Title: Proteome of Saccharomyces cerevisiae with ssrA-tagged Aro1 and uninduced ClpXP protease [1-456 of 3196]

Aro1 is a large multifunctional enzyme that carries out five consecutive steps of the shikimate pathway, which leads to the aromatic amino acids. In this strain Aro1 carries an ssrA tag, which the bacterial ClpXP protease recognises. ClpXP was introduced under a Tet-On promoter that requires doxycycline. Cells growing on glucose in synthetic defined medium were harvested without doxycycline, so the protease had not been switched on.

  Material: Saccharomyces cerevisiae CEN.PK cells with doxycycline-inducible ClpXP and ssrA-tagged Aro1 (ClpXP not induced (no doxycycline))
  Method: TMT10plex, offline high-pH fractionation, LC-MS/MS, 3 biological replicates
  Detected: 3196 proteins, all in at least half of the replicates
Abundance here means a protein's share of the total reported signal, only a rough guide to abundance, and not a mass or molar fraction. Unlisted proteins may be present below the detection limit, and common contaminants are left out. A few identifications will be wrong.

1. TEF1, Elongation factor 1-alpha	1.7%
2. RPS4A, Small ribosomal subunit protein eS4A	0.78%
3. CDC19, Pyruvate kinase 1	0.77%
4. RPS3, Small ribosomal subunit protein uS3	0.76%
5. RPL3, Large ribosomal subunit protein uL3	0.75%
6. EFT1, Elongation factor 2	0.72%
7. YEF3, Elongation factor 3A	0.67%
8. GDH1, NADP-specific glutamate dehydrogenase 1	0.64%
9. RPL1A, Large ribosomal subunit protein uL1A	0.51%
10. SAH1, Adenosylhomocysteinase	0.5%
11. RPP0, Large ribosomal subunit protein uL10	0.49%
12. RPL20A, Large ribosomal subunit protein eL20A	0.47%
13. TPI1, Triosephosphate isomerase	0.45%
14. RPL16B, Large ribosomal subunit protein uL13B	0.45%
15. RPS5, Small ribosomal subunit protein uS7	0.43%
16. RPL35A, Large ribosomal subunit protein uL29A	0.41%
17. ACC1, Acetyl-CoA carboxylase	0.41%
18. ADH1, Alcohol dehydrogenase 1	0.4%
19. RPS11A, Small ribosomal subunit protein uS17A	0.39%
20. RPS20, Small ribosomal subunit protein uS10	0.39%
21. RPS16A, Small ribosomal subunit protein uS9A	0.38%
22. SHM2, Serine hydroxymethyltransferase, cytosolic	0.37%
23. PGI1, Glucose-6-phosphate isomerase	0.37%
24. ASC1, Small ribosomal subunit protein RACK1	0.37%
25. GPM1, Phosphoglycerate mutase 1	0.37%
26. RPL18A, Large ribosomal subunit protein eL18A	0.35%
27. RPL11A, Large ribosomal subunit protein uL5A	0.35%
28. PGK1, Phosphoglycerate kinase	0.35%
29. BFR1, Nuclear segregation protein BFR1	0.35%
30. RPS18A, Small ribosomal subunit protein uS13A	0.35%
31. MET6, 5-methyltetrahydropteroyltriglutamate--homocysteine methyltransferase	0.34%
32. HYP2, Eukaryotic translation initiation factor 5A-1	0.33%
33. RPL13B, Large ribosomal subunit protein eL13B	0.33%
34. URA2, Multifunctional protein URA2	0.33%
35. RPL10, Large ribosomal subunit protein uL16	0.32%
36. RPL30, Large ribosomal subunit protein eL30	0.32%
37. TKL1, Transketolase 1	0.32%
38. ALA1, Alanine--tRNA ligase, mitochondrial	0.31%
39. SCP160, Protein SCP160	0.31%
40. TAL1, Transaldolase	0.3%
41. RPS25B, Small ribosomal subunit protein eS25B	0.3%
42. FAS2, Fatty acid synthase subunit alpha	0.29%
43. GND1, 6-phosphogluconate dehydrogenase, decarboxylating 1	0.28%
44. GUS1, Glutamate--tRNA ligase, cytoplasmic	0.28%
45. CDC60, Leucine--tRNA ligase, cytoplasmic	0.28%
46. FAS1, Fatty acid synthase subunit beta	0.27%
47. IPP1, Inorganic pyrophosphatase	0.27%
48. PFK1, ATP-dependent 6-phosphofructokinase subunit alpha	0.27%
49. MET17, Homocysteine/cysteine synthase	0.26%
50. SSE1, Heat shock protein homolog SSE1	0.26%
51. RPS24A, Small ribosomal subunit protein eS24A	0.26%
52. RPS15, Small ribosomal subunit protein uS19	0.26%
53. EGD2, Nascent polypeptide-associated complex subunit alpha	0.26%
54. TIF1, ATP-dependent RNA helicase eIF4A	0.26%
55. RRP5, rRNA biogenesis protein RRP5	0.26%
56. GRS1, Glycine--tRNA ligase 1, mitochondrial	0.26%
57. HSP104, Heat shock protein 104	0.25%
58. RPL12A, Large ribosomal subunit protein uL11A	0.25%
59. GLT1, Glutamate synthase [NADH]	0.25%
60. RPS19A, Small ribosomal subunit protein eS19A	0.25%
61. RPS8A, Small ribosomal subunit protein eS8A	0.25%
62. GLN4, Glutamine--tRNA ligase	0.24%
63. RPS6A, Small ribosomal subunit protein eS6A	0.24%
64. RPG1, Eukaryotic translation initiation factor 3 subunit A	0.24%
65. RPL16A, Large ribosomal subunit protein uL13A	0.24%
66. HOM6, Homoserine dehydrogenase	0.24%
67. RPL2A, Large ribosomal subunit protein uL2A	0.24%
68. OLA1, Obg-like ATPase 1	0.24%
69. TEF4, Elongation factor 1-gamma 2	0.23%
70. GCN1, eIF-2-alpha kinase activator GCN1	0.23%
71. NPT1, Nicotinate phosphoribosyltransferase	0.23%
72. RPL28, Large ribosomal subunit protein uL15	0.23%
73. TYS1, Tyrosine--tRNA ligase, cytoplasmic	0.23%
74. ERG20, Farnesyl pyrophosphate synthase	0.23%
75. ACS2, Acetyl-coenzyme A synthetase 2	0.23%
76. RPL32, Large ribosomal subunit protein eL32	0.23%
77. RPL6A, Large ribosomal subunit protein eL6A	0.22%
78. VMA1, V-type proton ATPase catalytic subunit A	0.22%
79. RPL34B, Large ribosomal subunit protein eL34B	0.22%
80. NOP58, Nucleolar protein 58	0.22%
81. RPL6B, Large ribosomal subunit protein eL6B	0.22%
82. TMA19, Translationally-controlled tumor protein homolog	0.22%
83. STI1, Heat shock protein STI1	0.21%
84. PET9, ADP,ATP carrier protein 2	0.21%
85. RPL27A, Large ribosomal subunit protein eL27A	0.21%
86. SUP35, Eukaryotic peptide chain release factor GTP-binding subunit	0.21%
87. RPS13, Small ribosomal subunit protein uS15	0.21%
88. RPL23A, Large ribosomal subunit protein uL14A	0.21%
89. CPA2, Carbamoyl phosphate synthase arginine-specific large chain	0.2%
90. GCD11, Eukaryotic translation initiation factor 2 subunit gamma	0.2%
91. ARG1, Argininosuccinate synthase	0.2%
92. RLI1, Translation initiation factor RLI1	0.2%
93. KRS1, Lysine--tRNA ligase, cytoplasmic	0.2%
94. THS1, Threonine--tRNA ligase, cytoplasmic	0.19%
95. MET5, Sulfite reductase [NADPH] subunit beta	0.19%
96. RPS10B, Small ribosomal subunit protein eS10B	0.19%
97. PFK2, ATP-dependent 6-phosphofructokinase subunit beta	0.19%
98. YPT1, GTP-binding protein YPT1	0.18%
99. RPA190, DNA-directed RNA polymerase I subunit RPA190	0.18%
100. SSB2, Ribosome-associated molecular chaperone SSB2	0.18%, seen in 2 of 3
101. RPL25, Large ribosomal subunit protein uL23	0.18%
102. VAS1, Valine--tRNA ligase, mitochondrial	0.18%
103. RPS2, Small ribosomal subunit protein uS5	0.18%
104. INO1, Inositol-3-phosphate synthase	0.18%
105. RPL38, Large ribosomal subunit protein eL38	0.17%
106. HHF1, Histone H4	0.17%
107. GGC1, Mitochondrial GTP/GDP carrier protein 1	0.17%
108. ILS1, Isoleucine--tRNA ligase, cytoplasmic	0.17%
109. XRN1, 5'-3' exoribonuclease 1	0.17%
110. RPS23A, Small ribosomal subunit protein uS12A	0.17%
111. RPS27A, Small ribosomal subunit protein eS27A	0.17%
112. LYS2, L-2-aminoadipate reductase	0.17%
113. PAB1, Polyadenylate-binding protein, cytoplasmic and nuclear	0.16%
114. RPL21A, Large ribosomal subunit protein eL21A	0.16%
115. ADE4, Amidophosphoribosyltransferase	0.16%
116. DLD3, D-2-hydroxyglutarate--pyruvate transhydrogenase DLD3	0.16%
117. RPL5, Large ribosomal subunit protein uL18	0.16%
118. YDR341C, Arginine--tRNA ligase, cytoplasmic	0.16%
119. NOG1, Nucleolar GTP-binding protein 1	0.16%
120. MBF1, Multiprotein-bridging factor 1	0.16%
121. PMA1, Plasma membrane ATPase 1	0.15%
122. NOC2, Nucleolar complex protein 2	0.15%
123. SPF1, Endoplasmic reticulum transmembrane helix translocase	0.15%
124. HXK2, Hexokinase-2	0.15%
125. ALD6, Magnesium-activated aldehyde dehydrogenase, cytosolic	0.15%
126. RPS17A, Small ribosomal subunit protein eS17A	0.15%
127. SUB2, ATP-dependent RNA helicase SUB2	0.15%
128. RPS1B, Small ribosomal subunit protein eS1B	0.15%
129. ERG13, Hydroxymethylglutaryl-CoA synthase	0.15%
130. NSR1, Nuclear localization sequence-binding protein	0.14%
131. TRP5, Tryptophan synthase	0.14%
132. RPS7A, Small ribosomal subunit protein eS7A	0.14%
133. ZUO1, Zuotin	0.14%
134. GSP1, GTP-binding nuclear protein GSP1/CNR1	0.14%
135. RPS28B, Small ribosomal subunit protein eS28B	0.14%
136. YMR226C, NADP-dependent 3-hydroxy acid dehydrogenase	0.14%
137. SSB1, Ribosome-associated molecular chaperone SSB1	0.14%, seen in 2 of 3
138. RPS1A, Small ribosomal subunit protein eS1A	0.14%
139. PRT1, Eukaryotic translation initiation factor 3 subunit B	0.14%
140. STM1, Suppressor protein STM1	0.14%
141. NAT1, N-terminal acetyltransferase A complex subunit NAT1	0.13%
142. TIF4631, Eukaryotic initiation factor 4F subunit p150	0.13%
143. HCR1, Eukaryotic translation initiation factor 3 subunit J	0.13%
144. CPR6, Peptidyl-prolyl cis-trans isomerase CPR6	0.13%
145. HIS4, Histidine biosynthesis trifunctional protein	0.13%
146. SUI2, Eukaryotic translation initiation factor 2 subunit alpha	0.13%
147. DPS1, Aspartate--tRNA ligase, cytoplasmic	0.13%
148. MET10, Sulfite reductase [NADPH] flavoprotein component	0.13%
149. LYS12, Homoisocitrate dehydrogenase, mitochondrial	0.13%
150. CDC39, General negative regulator of transcription subunit 1	0.13%
151. LEU1, 3-isopropylmalate dehydratase	0.13%
152. ILV5, Ketol-acid reductoisomerase, mitochondrial	0.13%
153. ADE12, Adenylosuccinate synthetase	0.13%
154. DAK1, Dihydroxyacetone kinase 1	0.13%
155. YGR054W, Eukaryotic translation initiation factor 2A	0.13%
156. YRA1, RNA annealing protein YRA1	0.13%
157. PYP1, Polyol phosphate phosphatase PYP1	0.12%
158. NIP1, Eukaryotic translation initiation factor 3 subunit C	0.12%
159. ARO1, Pentafunctional AROM polypeptide	0.12%
160. MDN1, Midasin	0.12%
161. COP1, Coatomer subunit alpha	0.12%
162. WRS1, Tryptophan--tRNA ligase, cytoplasmic	0.12%
163. NOP56, Nucleolar protein 56	0.12%
164. ERG10, Acetyl-CoA acetyltransferase	0.12%
165. RPL37A, Large ribosomal subunit protein eL37A	0.12%
166. VMA4, V-type proton ATPase subunit E	0.12%
167. HIS1, ATP phosphoribosyltransferase	0.12%
168. UTP20, U3 small nucleolar RNA-associated protein 20	0.12%
169. AHP1, Peroxiredoxin AHP1	0.12%
170. HTS1, Histidine--tRNA ligase, mitochondrial	0.12%
171. CBF5, H/ACA ribonucleoprotein complex subunit CBF5	0.12%
172. KAR2, Endoplasmic reticulum chaperone BiP	0.12%
173. OYE2, NADPH dehydrogenase 2	0.12%
174. HOM2, Aspartate-semialdehyde dehydrogenase	0.11%
175. SSH1, Sec sixty-one protein homolog	0.11%
176. SES1, Serine--tRNA ligase, cytoplasmic	0.11%
177. NEW1, [NU+] prion formation protein 1	0.11%
178. NOP1, rRNA 2'-O-methyltransferase fibrillarin	0.11%
179. SSC1, Import motor subunit, mitochondrial	0.11%
180. ZEO1, Protein ZEO1	0.11%
181. YHM2, Citrate/oxoglutarate carrier protein	0.11%
182. SQT1, Ribosome assembly protein SQT1	0.11%
183. PDC1, Pyruvate decarboxylase isozyme 1	0.11%
184. URA6, Uridylate kinase	0.11%
185. TIM44, Mitochondrial import inner membrane translocase subunit TIM44	0.11%
186. HYR1, Glutathione peroxidase-like peroxiredoxin HYR1	0.11%
187. RPN2, 26S proteasome regulatory subunit RPN2	0.11%
188. UTP10, U3 small nucleolar RNA-associated protein 10	0.11%
189. SUP45, Eukaryotic peptide chain release factor subunit 1	0.11%
190. GPP1, Glycerol-1-phosphate phosphohydrolase 1	0.11%
191. ARO4, Phospho-2-dehydro-3-deoxyheptonate aldolase, tyrosine-inhibited	0.11%
192. SPT6, Transcription elongation factor SPT6	0.11%
193. ARG5,6, Protein ARG5,6, mitochondrial	0.1%
194. TCP1, T-complex protein 1 subunit alpha	0.1%
195. YCF1, Metal resistance protein YCF1	0.1%
196. GLN1, Glutamine synthetase	0.1%
197. CHO2, Phosphatidylethanolamine N-methyltransferase	0.1%
198. DIP2, U3 small nucleolar RNA-associated protein 12	0.1%
199. RPS29A, Small ribosomal subunit protein uS14A	0.1%
200. HSP60, Heat shock protein 60, mitochondrial	0.1%
201. SHB17, Sedoheptulose 1,7-bisphosphatase	0.1%
202. RPL19A, Large ribosomal subunit protein eL19A	0.1%
203. LPD1, Dihydrolipoyl dehydrogenase, mitochondrial	0.1%
204. ARG8, Acetylornithine aminotransferase, mitochondrial	0.1%
205. MET16, Phosphoadenosine phosphosulfate reductase	0.1%
206. NOP4, Nucleolar protein 4	0.1%
207. FUN12, Eukaryotic translation initiation factor 5B	0.099%
208. ATP1, ATP synthase subunit alpha, mitochondrial	0.099%
209. ENO2, Enolase 2	0.099%
210. YDJ1, Mitochondrial protein import protein MAS5	0.098%
211. ABF2, ARS-binding factor 2, mitochondrial	0.098%
212. GAS3, Probable 1,3-beta-glucanosyltransferase GAS3	0.098%
213. ADE17, Bifunctional purine biosynthesis protein ADE17	0.098%
214. ECM33, Cell wall protein ECM33	0.098%
215. ZWF1, Glucose-6-phosphate 1-dehydrogenase	0.097%
216. ADE3, C-1-tetrahydrofolate synthase, cytoplasmic	0.097%
217. RPS12, Small ribosomal subunit protein eS12	0.096%
218. VPH1, V-type proton ATPase subunit a, vacuolar isoform	0.096%
219. CYS4, Cystathionine beta-synthase	0.095%
220. POL5, rDNA transcriptional regulator POL5	0.095%
221. IDP1, Isocitrate dehydrogenase [NADP], mitochondrial	0.095%
222. FBA1, Fructose-bisphosphate aldolase	0.094%
223. CTR9, RNA polymerase-associated protein CTR9	0.094%
224. RPA135, DNA-directed RNA polymerase I subunit RPA135	0.094%
225. YNL247W, Cysteine--tRNA ligase	0.093%
226. NOP9, Nucleolar protein 9	0.093%
227. RPN7, 26S proteasome regulatory subunit RPN7	0.092%
228. NUP188, Nucleoporin NUP188	0.092%
229. RSN1, Uncharacterized protein RSN1	0.092%
230. YMR027W, Damage-control phosphatase YMR027W	0.092%
231. TRR1, Thioredoxin reductase 1	0.091%
232. RPL37B, Large ribosomal subunit protein eL37B	0.091%
233. SHM1, Serine hydroxymethyltransferase, mitochondrial	0.091%
234. RPS7B, Small ribosomal subunit protein eS7B	0.091%
235. DED1, ATP-dependent RNA helicase DED1	0.09%
236. HSP78, Heat shock protein 78, mitochondrial	0.09%
237. NOG2, Nucleolar GTP-binding protein 2	0.09%
238. VPS1, Vacuolar protein sorting-associated protein 1	0.09%
239. GSH2, Glutathione synthetase GSH2	0.09%
240. HAS1, ATP-dependent RNA helicase HAS1	0.089%
241. IDH2, Isocitrate dehydrogenase [NAD] subunit 2, mitochondrial	0.089%
242. GCV2, Glycine dehydrogenase (decarboxylating), mitochondrial	0.088%
243. RTN1, Reticulon-like protein 1	0.087%
244. SCL1, Proteasome subunit alpha type-1	0.087%
245. NOP13, Nucleolar protein 13	0.087%
246. RPO21, DNA-directed RNA polymerase II subunit RPB1	0.086%
247. SSM4, ERAD-associated E3 ubiquitin-protein ligase DOA10	0.086%
248. PPT1, Serine/threonine-protein phosphatase T	0.085%
249. URB1, Nucleolar pre-ribosomal-associated protein 1	0.085%
250. PIM1, Lon protease homolog, mitochondrial	0.084%
251. NOP14, Nucleolar complex protein 14	0.084%
252. GAS1, 1,3-beta-glucanosyltransferase GAS1	0.084%
253. SEC27, Coatomer subunit beta'	0.083%
254. RRP9, Ribosomal RNA-processing protein 9	0.083%
255. ODC2, Mitochondrial 2-oxodicarboxylate carrier 2	0.083%
256. PDA1, Pyruvate dehydrogenase E1 component subunit alpha, mitochondrial	0.083%
257. MTR4, ATP-dependent RNA helicase DOB1	0.082%
258. FKS1, 1,3-beta-glucan synthase component FKS1	0.082%
259. HXT3, Low-affinity glucose transporter HXT3	0.082%
260. SPT5, Transcription elongation factor SPT5	0.082%
261. CCT3, T-complex protein 1 subunit gamma	0.081%
262. YIP3, Prenylated Rab acceptor 1	0.081%
263. EMG1, Ribosomal RNA small subunit methyltransferase NEP1	0.081%
264. MYO2, Myosin-2	0.081%
265. CAM1, Elongation factor 1-gamma 1	0.081%
266. ILV3, Dihydroxy-acid dehydratase, mitochondrial	0.08%
267. EGD1, Nascent polypeptide-associated complex subunit beta-1	0.08%
268. SEC21, Coatomer subunit gamma	0.08%
269. SLA1, Actin cytoskeleton-regulatory complex protein SLA1	0.08%
270. CCT4, T-complex protein 1 subunit delta	0.079%
271. MIR1, Mitochondrial phosphate carrier protein	0.079%
272. SEC63, Protein translocation protein SEC63	0.079%
273. RNA1, Ran GTPase-activating protein 1	0.079%
274. RPL4A, Large ribosomal subunit protein uL4A	0.078%
275. SEC4, Ras-related protein SEC4	0.077%
276. RPA34, DNA-directed RNA polymerase I subunit RPA34	0.077%
277. BNA6, Nicotinate-nucleotide pyrophosphorylase [carboxylating]	0.077%
278. PMT2, Dolichyl-phosphate-mannose--protein mannosyltransferase 2	0.077%
279. GLR1, Glutathione reductase	0.077%
280. CHC1, Clathrin heavy chain	0.077%
281. RPL42A, Large ribosomal subunit protein eL42A	0.077%
282. RPB2, DNA-directed RNA polymerase II subunit RPB2	0.077%
283. TRP3, Multifunctional tryptophan biosynthesis protein	0.076%
284. TRM1, tRNA (guanine(26)-N(2))-dimethyltransferase, mitochondrial	0.076%
285. SSS1, Protein transport protein SSS1	0.076%
286. SHE10, Outer spore wall assembly protein SHE10	0.075%
287. RPS29B, Small ribosomal subunit protein uS14B	0.075%
288. TRA1, SAGA complex/NuA4 acetyltransferase complex subunit TRA1	0.075%
289. YPL225W, Protein PBDC1 homolog	0.075%
290. SPT16, FACT complex subunit SPT16	0.075%
291. ERO1, Endoplasmic oxidoreductin-1	0.075%
292. HXK1, Hexokinase-1	0.075%
293. MNN9, Mannan polymerase complexes subunit MNN9	0.074%
294. TIF5, Eukaryotic translation initiation factor 5	0.074%
295. MSS116, ATP-dependent RNA helicase MSS116, mitochondrial	0.074%
296. SEC18, Vesicular-fusion protein SEC18	0.074%
297. FAA1, Long-chain-fatty-acid--CoA ligase 1	0.073%
298. CDC12, Cell division control protein 12	0.073%
299. RPT6, 26S proteasome regulatory subunit 8 homolog	0.072%
300. VIP1, Inositol hexakisphosphate and diphosphoinositol-pentakisphosphate kinase	0.072%
301. RPN5, 26S proteasome regulatory subunit RPN5	0.072%
302. RPL43A, Large ribosomal subunit protein eL43A	0.071%
303. TIF4632, Eukaryotic initiation factor 4F subunit p130	0.071%
304. RCK2, Serine/threonine-protein kinase RCK2	0.071%
305. SPB1, 27S pre-rRNA (guanosine(2922)-2'-O)-methyltransferase	0.071%
306. ADE13, Adenylosuccinate lyase	0.071%
307. STT3, Dolichyl-diphosphooligosaccharide--protein glycosyltransferase subunit STT3	0.071%
308. HEK2, Heterogeneous nuclear rnp K-like protein 2	0.07%
309. MDM20, N-terminal acetyltransferase B complex subunit MDM20	0.07%
310. STE24, CAAX prenyl protease 1	0.07%
311. TUP1, General transcriptional corepressor TUP1	0.07%
312. NDE1, External NADH-ubiquinone oxidoreductase 1, mitochondrial	0.07%
313. MAE1, NAD-dependent malic enzyme, mitochondrial	0.07%
314. SUI3, Eukaryotic translation initiation factor 2 subunit beta	0.07%
315. YTA12, Mitochondrial inner membrane m-AAA protease component YTA12	0.069%
316. HGH1, Protein HGH1	0.069%
317. MET22, 3'(2'),5'-bisphosphate nucleotidase	0.069%
318. SIS1, Protein SIS1	0.068%
319. VMA13, V-type proton ATPase subunit H	0.068%
320. TOM1, E3 ubiquitin-protein ligase TOM1	0.068%
321. TPD3, Protein phosphatase PP2A regulatory subunit A	0.068%
322. MCK1, Protein kinase MCK1	0.068%
323. PRS3, Ribose-phosphate pyrophosphokinase 3	0.068%
324. NUP2, Nucleoporin NUP2	0.068%
325. AAT2, Aspartate aminotransferase, cytoplasmic	0.068%
326. SAC6, Fimbrin	0.068%
327. DBP3, ATP-dependent RNA helicase DBP3	0.067%
328. NIC96, Nucleoporin NIC96	0.067%
329. MET3, Sulfate adenylyltransferase	0.067%
330. SEC26, Coatomer subunit beta	0.067%
331. GLO3, ADP-ribosylation factor GTPase-activating protein GLO3	0.067%
332. MET14, Adenylyl-sulfate kinase	0.066%
333. THR4, Threonine synthase	0.066%
334. CRM1, Exportin-1	0.066%
335. POB3, FACT complex subunit POB3	0.065%
336. SEC61, Protein transport protein SEC61	0.065%
337. VTC4, Vacuolar transporter chaperone complex subunit 4	0.065%
338. CTP1, Tricarboxylate transport protein	0.065%
339. RPT2, 26S proteasome regulatory subunit 4 homolog	0.065%
340. LSP1, Sphingolipid long chain base-responsive protein LSP1	0.065%
341. RPL36B, Large ribosomal subunit protein eL36B	0.064%
342. ACO1, Aconitate hydratase, mitochondrial	0.064%
343. THO1, Protein THO1	0.064%
344. GIS2, Zinc finger protein GIS2	0.064%
345. PRE10, Probable proteasome subunit alpha type-7	0.063%
346. MIS1, C-1-tetrahydrofolate synthase, mitochondrial	0.063%
347. SSZ1, Ribosome-associated complex subunit SSZ1	0.063%
348. SRP72, Signal recognition particle subunit SRP72	0.062%
349. PRP43, Pre-mRNA-splicing factor ATP-dependent RNA helicase PRP43	0.062%
350. HSC82, ATP-dependent molecular chaperone HSC82	0.062%
351. URA3, Orotidine 5'-phosphate decarboxylase	0.062%
352. UBA1, Ubiquitin-activating enzyme E1 1	0.062%
353. YER156C, MYG1 protein YER156C	0.062%
354. ENP1, Essential nuclear protein 1	0.062%
355. UTP4, U3 small nucleolar RNA-associated protein 4	0.062%
356. RDI1, Rho GDP-dissociation inhibitor	0.062%
357. RPA43, DNA-directed RNA polymerase I subunit RPA43	0.061%
358. CIC1, Proteasome-interacting protein CIC1	0.061%
359. HOM3, Aspartokinase	0.061%
360. TIF3, Eukaryotic translation initiation factor 4B	0.061%
361. LYS1, Saccharopine dehydrogenase [NAD(+), L-lysine-forming]	0.06%
362. PRE5, Proteasome subunit alpha type-6	0.06%
363. CRP1, Cruciform DNA-recognizing protein 1	0.06%
364. ELP2, Elongator complex protein 2	0.06%
365. PMR1, Calcium-transporting ATPase 1	0.06%
366. PRS1, Ribose-phosphate pyrophosphokinase 1	0.06%
367. OM45, Mitochondrial outer membrane protein OM45	0.06%
368. ARG7, Arginine biosynthesis bifunctional protein ArgJ, mitochondrial	0.06%
369. VMA10, V-type proton ATPase subunit G	0.06%
370. APL3, AP-2 complex subunit alpha	0.06%
371. SRM1, Guanine nucleotide exchange factor SRM1	0.06%
372. WBP1, Dolichyl-diphosphooligosaccharide--protein glycosyltransferase subunit WBP1	0.06%
373. MAK5, ATP-dependent RNA helicase MAK5	0.06%
374. RPS14A, Small ribosomal subunit protein uS11A	0.06%, seen in 2 of 3
375. ATP20, ATP synthase subunit g, mitochondrial	0.059%
376. SBP1, Single-stranded nucleic acid-binding protein	0.059%
377. RPA49, DNA-directed RNA polymerase I subunit RPA49	0.059%
378. RRP12, Ribosomal RNA-processing protein 12	0.059%
379. NCL1, Multisite-specific tRNA:(cytosine-C(5))-methyltransferase	0.059%
380. BAT1, Branched-chain-amino-acid aminotransferase, mitochondrial	0.059%
381. PYC2, Pyruvate carboxylase 2	0.059%
382. YBT1, ATP-dependent bile acid permease	0.059%
383. DBP9, ATP-dependent RNA helicase DBP9	0.059%
384. GFA1, Glutamine--fructose-6-phosphate aminotransferase [isomerizing]	0.058%
385. CYC1, Cytochrome c isoform 1	0.058%
386. ARG4, Argininosuccinate lyase	0.058%
387. ADE8, Phosphoribosylglycinamide formyltransferase	0.058%
388. PUS1, tRNA pseudouridine synthase 1	0.058%
389. RPL26B, Large ribosomal subunit protein uL24B	0.058%
390. PAT1, Deadenylation-dependent mRNA-decapping factor PAT1	0.058%
391. ERG9, Squalene synthase ERG9	0.058%
392. DPM1, Dolichol-phosphate mannosyltransferase	0.058%
393. CCT2, T-complex protein 1 subunit beta	0.058%
394. UTP6, U3 small nucleolar RNA-associated protein 6	0.058%
395. PRE8, Proteasome subunit alpha type-2	0.057%
396. HXT4, Low-affinity glucose transporter HXT4	0.057%
397. MON2, Protein MON2	0.057%
398. PAN1, Actin cytoskeleton-regulatory complex protein PAN1	0.057%
399. NOP12, Nucleolar protein 12	0.057%
400. RCL1, rRNA processing protein RCL1	0.057%
401. MRT4, Ribosome assembly factor MRT4	0.057%
402. MNN2, Alpha-1,2-mannosyltransferase MNN2	0.057%
403. CAJ1, Protein CAJ1	0.057%
404. PIL1, Sphingolipid long chain base-responsive protein PIL1	0.057%
405. STR3, Cystathionine beta-lyase	0.057%
406. ISW1, ISWI chromatin-remodeling complex ATPase ISW1	0.057%
407. BMH1, Protein BMH1	0.056%
408. HSP26, Heat shock protein 26	0.056%
409. SEC7, ADP-ribosylation factor guanine nucleotide-exchange factor SEC7	0.056%
410. DTD1, D-aminoacyl-tRNA deacylase	0.056%
411. GVP36, Protein GVP36	0.056%
412. UTP22, U3 small nucleolar RNA-associated protein 22	0.055%
413. ADH3, Alcohol dehydrogenase 3, mitochondrial	0.055%
414. SEC24, Protein transport protein SEC24	0.055%
415. NAM9, Small ribosomal subunit protein uS4m	0.055%
416. CKA2, Casein kinase II subunit alpha'	0.055%
417. HTB2, Histone H2B.2	0.055%
418. DBP2, ATP-dependent RNA helicase DBP2	0.055%
419. CKA1, Casein kinase II subunit alpha	0.055%
420. LYS20, Homocitrate synthase, cytosolic isozyme	0.054%
421. URA7, CTP synthase 1	0.054%
422. MLP2, Protein MLP2	0.054%
423. PCT1, Choline-phosphate cytidylyltransferase	0.054%
424. STH1, Nuclear protein STH1/NPS1	0.054%
425. DBP10, ATP-dependent RNA helicase DBP10	0.054%
426. MRP51, Small ribosomal subunit protein bS1m	0.053%
427. SBH2, Protein transport protein SBH2	0.053%
428. GCD7, Translation initiation factor eIF2B subunit beta	0.053%
429. RNR1, Ribonucleoside-diphosphate reductase large chain 1	0.053%
430. DED81, Asparagine--tRNA ligase, cytoplasmic	0.053%
431. HSP82, ATP-dependent molecular chaperone HSP82	0.053%
432. PUF6, Pumilio homology domain family member 6	0.053%
433. VPS5, Vacuolar protein sorting-associated protein 5	0.053%
434. HRI1, Protein HRI1	0.053%
435. MAP1, Methionine aminopeptidase 1	0.052%
436. ADE57, Bifunctional purine biosynthetic protein ADE5,7	0.052%
437. OLE1, Acyl-CoA desaturase 1	0.052%
438. NUG1, Nuclear GTP-binding protein NUG1	0.052%
439. SLA2, Protein SLA2	0.052%
440. PET10, Protein PET10	0.052%
441. SEY1, Protein SEY1	0.052%
442. REB1, DNA-binding protein REB1	0.051%
443. MPP10, U3 small nucleolar RNA-associated protein MPP10	0.051%
444. SMC3, Structural maintenance of chromosomes protein 3	0.051%
445. ARC1, tRNA-aminoacylation cofactor ARC1	0.051%
446. RPN3, 26S proteasome regulatory subunit RPN3	0.051%
447. ERG6, Sterol 24-C-methyltransferase ERG6	0.051%
448. CPS1, Carboxypeptidase S	0.051%
449. GIN4, Serine/threonine-protein kinase GIN4	0.051%
450. LCB4, Sphingoid long chain base kinase 4	0.051%
451. ENO1, Enolase 1	0.05%
452. CCT5, T-complex protein 1 subunit epsilon	0.05%
453. YLR179C, Uncharacterized protein YLR179C	0.05%
454. RPL24B, Large ribosomal subunit protein eL24B	0.05%
455. MKT1, Post-transcriptional regulator MKT1	0.05%
456. RTT10, tRNA (34-2'-O)-methyltransferase regulator RTT10	0.05%

Growth-associated proteins lead the ranking: TEF1, ribosomal subunits, pyruvate kinase and other glycolytic enzymes. Enzymes of one-carbon and sulfur amino acid metabolism (SAH1, SHM2, MET6, MET17) also rank high, which reflects synthesis of methionine and related compounds in medium without added amino acids.